**Zymomonas mobilis Elongation factor Ts (tsf) [Q9X5E8]**

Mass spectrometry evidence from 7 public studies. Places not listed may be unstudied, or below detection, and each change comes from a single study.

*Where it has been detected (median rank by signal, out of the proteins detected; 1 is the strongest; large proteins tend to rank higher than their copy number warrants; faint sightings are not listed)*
- cultured cells | no. 48 of 1500 (7 studies, 28 to 100)

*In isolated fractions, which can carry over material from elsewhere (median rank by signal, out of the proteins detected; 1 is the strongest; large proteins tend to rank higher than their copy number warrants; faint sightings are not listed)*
- cultured cells, culture medium | no. 100 of 1200 (1 study)

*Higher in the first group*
- 25% hydrolysate vs minimal medium — Zymomonas mobilis ZM4 cultures grown anaerobically — 1.6x (n=3)
- 50% hydrolysate vs minimal medium — Zymomonas mobilis ZM4 cultures grown anaerobically — 2.1x (n=3)
- 100% hydrolysate vs minimal medium — Zymomonas mobilis ZM4 cultures grown anaerobically — 1.9x (n=3)

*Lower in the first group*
- cellobiose-adapted growth vs glucose growth — cell pellets of Zymomonas mobilis ZM4 expressing Caulobacter crescentus glycosyl hydrolase GH3 — 3.7x (n=3)
- cellobiose-adapted growth vs glucose growth — extracellular fraction (culture supernatant) of Zymomonas mobilis ZM4 expressing Caulobacter crescentus glycosyl hydrolase GH3 — 1.6x (n=3)
- aerobic vs anaerobic growth, rich medium, stationary phase — Zymomonas mobilis ZM4 cells grown in rich medium with glucose — 1.5x (n=3)
- minimal vs rich medium, anaerobic, stationary phase — Zymomonas mobilis ZM4 cells grown in minimal medium with glucose vs Zymomonas mobilis ZM4 cells grown in rich medium with glucose — 1.9x (n=3)
- 0.3 M ethanol vs untreated minimal medium — Zymomonas mobilis ZM4 cultures grown anaerobically — 1.5x (n=3)
- 0.6 M ethanol vs untreated minimal medium — Zymomonas mobilis ZM4 cultures grown anaerobically — 1.6x (n=3)
- 0.8 M ethanol vs untreated minimal medium — Zymomonas mobilis ZM4 cultures grown anaerobically — 1.6x (n=3)